== E3 ubiquitin-protein ligase TRIM9 (TRIM9) in Homo sapiens [Q9C026] ==

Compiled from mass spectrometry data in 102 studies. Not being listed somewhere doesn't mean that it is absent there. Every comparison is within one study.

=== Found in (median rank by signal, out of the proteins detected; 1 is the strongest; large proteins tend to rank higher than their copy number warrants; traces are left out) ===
- WM239A cells  rank 960 of 7200 (1 study)
- HMC3 cells  rank 2000 of 8200 (1 study)
- white matter  rank 2000 of 6900 (1 study)
- CA1 region of hippocampus  rank 1800 of 5300 (1 study)
- high-grade glioma  rank 1400 of 3500 (2 studies, 1400 to 1500)
- ovarian tumor  rank 2100 of 7300 (1 study)
- LGG275 astrocytoma cells  rank 1900 of 5300 (1 study)
- perirhinal cortex  rank 1900 of 4900 (1 study)
- dentate gyrus  rank 1900 of 4900 (1 study)
- pancreas  rank 1400 of 2600 (1 study)
- temporal cortex  rank 2000 of 4800 (2 studies, 1500 to 2500)
- hippocampus  rank 2000 of 4700 (2 studies, 1900 to 2200)
- entorhinal cortex  rank 2100 of 4800 (1 study)
- middle temporal gyrus  rank 1700 of 3200 (1 study)
- glioblastoma tumor  rank 1700 of 3100 (1 study)
- differentiated neural progenitor cells  rank 2400 of 5900 (1 study)
- sensorimotor cortex  rank 1800 of 3200 (1 study)
- frontal cortex  rank 2200 of 5100 (2 studies)
- patient-derived glioblastoma cells  rank 2000 of 4100 (1 study)
- brain  rank 2300 of 5100 (3 studies, 1800 to 3900)
- prefrontal cortex  rank 3100 of 8500 (1 study)
- HAP1 cells  rank 2900 of 7200 (8 studies, middle half 2000 to 3500)
- iPSC-derived astrocytes (Homo sapiens with JC polyomavirus)  rank 3100 of 7600 (1 study)
- MD55A3 cells  rank 3200 of 7700 (1 study)
- Merkel cell carcinoma xenograft tumor (Homo sapiens with Mus musculus)  rank 3800 of 11000 (1 study)
- cerebral cortex  rank 2700 of 5600 (3 studies, 2400 to 2800)
- hippocampal graft (Homo sapiens with Mus musculus)  rank 3300 of 7600 (1 study)
- medulloblastoma  rank 3400 of 8200 (1 study)
- medulloblastoma tumor  rank 3500 of 8300 (1 study)
- induced neurons  rank 3600 of 7800 (2 studies, 3400 to 3800)
- A375 cells  rank 3600 of 7900 (2 studies, 1800 to 5400)
- pancreatic islets  rank 3500 of 6900 (1 study)
- cortical organoids  rank 3100 of 5400 (2 studies, 3100 to 3200)
- glioblastoma  rank 3900 of 8300 (2 studies, 2100 to 5700)
- BT-549 cells  rank 3800 of 7500 (1 study)
- GSC456 glioblastoma stem cells  rank 3700 of 7000 (1 study)
- HCT116 cells  rank 4300 of 9000 (1 study)
- PC-3 cells  rank 4200 of 7900 (2 studies, 2600 to 5800)
- cerebral organoids  rank 3800 of 6100 (1 study)
- HEK293 Flp-In cells  rank 4600 of 8400 (1 study)
- HEK293T cells  rank 4300 of 7300 (4 studies, 4100 to 6400)
- A549 cells  rank 4300 of 6700 (4 studies, 4000 to 6600)
- Flp-In 293 cells  rank 4600 of 7700 (1 study)
- KCNR cells  rank 5100 of 8700 (1 study)
- HEK293 cells  rank 4700 of 7400 (6 studies, 3100 to 5800)
- NCI-H660 cells  rank 5400 of 9500 (1 study)
- D283 Med cells  rank 5600 of 9600 (1 study)
- MAST109 cells  rank 5400 of 8700 (1 study)
- melanoma cells  rank 5000 of 7400 (1 study)
- T-REx-293 cells  rank 5600 of 8900 (1 study)
- BE(2)-C cells  rank 5100 of 7400 (1 study)
- Mast97 cells  rank 5700 of 8700 (1 study)
- SK-MEL-28 cells  rank 6700 of 11000 (1 study)

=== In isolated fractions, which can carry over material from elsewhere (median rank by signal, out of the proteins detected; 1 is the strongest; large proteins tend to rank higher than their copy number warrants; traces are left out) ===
- angular gyrus, sarkosyl-insoluble fraction  rank 1800 of 7500 (1 study)

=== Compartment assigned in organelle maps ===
- nucleus (UniProt gives cytoplasm and cell projection)  Flp-In 293 cells
- actin cytoskeleton, cytosol  HEK293 cells

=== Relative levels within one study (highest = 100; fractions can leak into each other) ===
- autonomic ganglia cancer cell lines 100, skin cancer cell lines 42, haematopoietic and lymphoid cancer cell lines 26, central nervous system cancer cell lines 23, down to pleura cancer cell lines 8
- Kasumi-10 cells 100, NALM-16 cells 81, TMD5 cells 81, KARPAS-45 cells 69, down to TALL-104 cells 11

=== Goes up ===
- human cerebral organoids derived from stem cells | day 43 vs day 0 of differentiation | 1.5x (n=4)
- human cerebral organoids derived from stem cells | day 70 vs day 0 of differentiation | 2.4x (n=4)
- human cerebral organoids derived from stem cells | day 120 vs day 0 of differentiation | 3x (n=4)
- patient-derived GNS166 glioma stem cells cultured as adherent neural stem cell cultures | 5 µM FRB44 vs untreated | quantified only in FRB44 (n=4)
- patient-derived GNS166 glioma stem cells cultured as adherent neural stem cell cultures | 5 µM FRB56 vs untreated | quantified only in FRB56 (n=4)
- human HEK cells with inducible His-tagged SPG7 | doxycycline-induced SPG7 E409Q vs uninduced (DMSO) | 1.6x (n=5)
- human hiPSC-derived Ngn2-induced neurons vs human hiPSCs | Ngn2-induced neurons (18 days) vs hiPSCs | 29x (n=2)
- H9 human embryonic stem cells differentiating into induced neurons by NGN2 induction | day 1 vs day 0 of neuronal differentiation | 1.7x (n=2)
- H9 human embryonic stem cells differentiating into induced neurons by NGN2 induction | day 2 vs day 0 of neuronal differentiation | 2.3x (n=2)
- H9 human embryonic stem cells differentiating into induced neurons by NGN2 induction | day 4 vs day 0 of neuronal differentiation | 4x (n=2)
- H9 human embryonic stem cells differentiating into induced neurons by NGN2 induction | day 6 vs day 0 of neuronal differentiation | 7x (n=2); this study has 3 more such comparisons
- human iPSC-derived cells carrying doxycycline-inducible NGN2, cultured feeder-free | day 7 of neuronal induction vs undifferentiated iPSCs | quantified only in Day 7 neurons (n=3)
- human iPSC-derived cells carrying doxycycline-inducible NGN2, cultured feeder-free | day 14 of neuronal induction vs undifferentiated iPSCs | quantified only in Day 14 neurons (n=3)
- human iPSC-derived cardiomyocytes | day 60 vs day 5 of maturation, wild type | 6.6x (n=3)
- human iPSC-derived cardiomyocytes | day 60 vs day 5 of maturation, cTnC D65A mutant | 4.9x (n=3)
- human induced pluripotent stem cells differentiated into keratinocytes in culture | day 17 of differentiation vs day 0 | quantified only in Day 17 (n=5)
- immortalized human KM155C25 skeletal muscle satellite cells | differentiation day 2 (48 h) vs proliferating myoblasts (day -1) | 2.2x (n=3)
- immortalized human KM155C25 skeletal muscle satellite cells | differentiation day 3 (72 h) vs proliferating myoblasts (day -1) | 2.2x (n=3)
- immortalized human KM155C25 skeletal muscle satellite cells | differentiation day 4 (96 h) vs proliferating myoblasts (day -1) | 1.9x (n=3)
- early-stage non-small cell lung cancer tumours | large cell neuroendocrine carcinoma vs adenocarcinoma | 5x (n=10)
- hSYN1::dTomato-positive cells FACS-sorted from telencephalic organoids grown from human H9 dual reporter stem cells | day 120 vs day 40 in hSYN1::dTomato+ neurons | 1.5x (n=3)
- human PC3 prostate cancer cells vs human RWPE-1 benign prostate epithelial cells | PC3 prostate cancer cells vs benign RWPE-1 cells, both in MEM | quantified only in PC3 (n=3)
- human induced pluripotent stem cell-derived retinal pigment epithelium monolayers | 12 h after enzymatic dissociation vs undissociated monolayer | 1.4x (n=3)
- human induced pluripotent stem cell-derived retinal pigment epithelium monolayers | 48 h after enzymatic dissociation vs undissociated monolayer | 1.7x (n=3)
- human SH-SY5Y neuroblastoma cells | differentiation for 10 days vs undifferentiated, wild type | 1.8x (n=3)
- intact dorsal forebrain-enriched telencephalic organoids grown from human H9 embryonic stem cells | day 90 vs day 60 | 1.4x (n=3)
- human WERI-RB1 retinoblastoma cells | etoposide-resistant WERI-ETOR vs parental WERI-RB1 | 2x (n=5)

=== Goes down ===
- human HEK-293 cells with a doxycycline-inducible GFP-TDP-43 wild type transgene | doxycycline induction of GFP-TDP-43 wild type vs uninduced | 1.6x (n=4)
- human HEK293T cells | MG132 vs DMSO in complete medium | 1.7x (n=4)
- human HEK293T cells | MG132 vs DMSO in cysteine-free medium | 1.9x (n=4)
- human H9 embryonic stem cell-derived induced neurons at day 20 of differentiation | ATG12 knockout vs wild type | 1.3x (n=4)
- human KOLF2.1J iPSCs differentiated into neurons in culture | day 3 of neuronal differentiation vs undifferentiated iPSCs | 3.1x (n=5)
- human KOLF2.1J iPSCs differentiated into neurons in culture | day 10 of neuronal differentiation vs undifferentiated iPSCs | 1.6x (n=5)
- human KOLF2.1J iPSCs differentiated into neurons in culture | day 14 of neuronal differentiation vs undifferentiated iPSCs | 3.3x (n=5)
- human KOLF2.1J iPSCs differentiated into neurons in culture | day 21 of neuronal differentiation vs undifferentiated iPSCs | 1.8x (n=5)
- human KOLF2.1J iPSCs differentiated into neurons in culture | day 28 of neuronal differentiation vs undifferentiated iPSCs | 1.8x (n=5)
- human LUHMES cells differentiated towards neurons in culture | day 15 of differentiation vs day 0, wild type | 1.8x (n=3)
- human SK-MEL-2 melanoma cells | CDS2 knockout vs control sgRNA | 2x (n=4)

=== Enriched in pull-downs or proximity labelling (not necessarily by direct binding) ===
- biotinylated DNA pull-downs from nuclear extracts of human glioblastoma stem cells | IQGAP3 promoter region 1 DNA pull-down vs control pull-down | quantified only in promoter region 1 (n=2)
- biotinylated DNA pull-downs from nuclear extracts of human glioblastoma stem cells | IQGAP3 promoter region 2 DNA pull-down vs control pull-down | quantified only in promoter region 2 (n=2)
- streptavidin pull-downs of biotinylated proteins from human HEK293 Flp-In T-REx cells expressing FLAG-TurboID constructs | RNPS1 C-terminal deletion-TurboID vs NLS-TurboID control | quantified only in RNPS1 DelC (n=4)
- streptavidin pull-downs of biotinylated proteins from human Flp-In T-REx HEK293 cells | TurboID-SCAPER pull-down vs untagged cells, both with combretastatin A4 | 5.3x (n=2)
- anti-Drp1 nanotrap and GFP-Trap pull-downs from soluble lysates of human HEK293 cells | Drp1 nanotrap D63 pull-down vs GFP-Trap control | quantified only in D63 nanotrap (n=3)
- anti-GFP pull-downs from human HEK293 cells | GFP-NRBP1 pull-down vs wild-type cells (no GFP), both treated with 0.5 M sorbitol for 30 min | quantified only in GFP-NRBP1 sorbitol (n=5, technical repeats)
- streptavidin pull-downs of biotinylated proteins from human HEK293 DPP9 knockout Flp-In T-REx cells | HA-miniTurboID-DPP9 S730A pull-down vs cells without bait, both with thapsigargin | 13x (n=2)
- anti-FLAG pull-downs from human HEK293T cells | FLAG-SCRIB pull-down vs control pull-down | quantified only in SCRIB bait (n=9)
- streptavidin pull-downs from human HEK293T (Flp-In T-REx 293) cells with tetracycline-induced expression of the biotin ligase BirA*, grown with biotin | PSMC2-BirA* pull-down vs BirA* alone | 6.2x (n=4)
- streptavidin pull-downs of biotinylated proteins from human HEK-293T cells transduced with lentiviral constructs | TurboID::SQSTM1 pull-down vs TurboID alone | 4.6x (n=4)
- Strep-Tactin pull-downs from human HEK293T cells | AKAP2 pull-down vs empty vector pull-down | quantified only in AKAP2 bait (n=3)

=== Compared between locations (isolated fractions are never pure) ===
- cortical brain tissue of healthy adult humans | isolated cerebral vessels vs bulk cortical tissue | 4x lower (n=4)

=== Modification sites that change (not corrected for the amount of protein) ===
- K345 acetylation (Q9C026): human HAP1 cells | HDAC2 knockout with catalytically inactive HDAC2 vs wild type | 1.6x lower (n=3)
- K345 acetylation (Q9C026): human HAP1 cells | HDAC3 knockout with catalytically inactive HDAC3 vs wild type | 1.5x lower (n=3)